# orf19.6160 Eisosome protein 1 in Candida albicans

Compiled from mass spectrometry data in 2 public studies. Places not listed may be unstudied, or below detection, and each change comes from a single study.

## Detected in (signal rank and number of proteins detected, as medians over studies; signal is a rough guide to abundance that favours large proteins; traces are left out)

* cultured cells [rank 290 of 3300 (1 study)]
* bone marrow-derived macrophages (Mus musculus with Candida albicans) [rank 2200 of 9300 (1 study)]

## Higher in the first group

* Candida albicans SC5314 cells | Lee medium vs YNB minimal medium | 2.5× (n=4)